# Pseudomonas aeruginosa PA2651 (AI-2E family transporter) [Q9I0I7]

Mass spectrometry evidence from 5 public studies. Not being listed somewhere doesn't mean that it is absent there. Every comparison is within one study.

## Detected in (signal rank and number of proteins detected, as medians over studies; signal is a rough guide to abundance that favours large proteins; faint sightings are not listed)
cultured cells (Pseudomonas aeruginosa with Pseudomonas phage WCHPA-P1)  #1400 of 3400 (1 study)
cultured cells  #2000 of 4100 (1 study)

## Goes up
carbenicillin (4 h) vs untreated 4 h control — Pseudomonas aeruginosa clinical isolate LESB58 grown in cation-adjusted Mueller-Hinton broth — 2.6x (n=4)

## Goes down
oxaborole-resistant mutant 10 vs wild type — Pseudomonas aeruginosa cultured in LB medium to early stationary phase — 1.7x (n=4)
10 µM D3 vs DMSO — Pseudomonas aeruginosa PAO1 cells — 2x (n=4)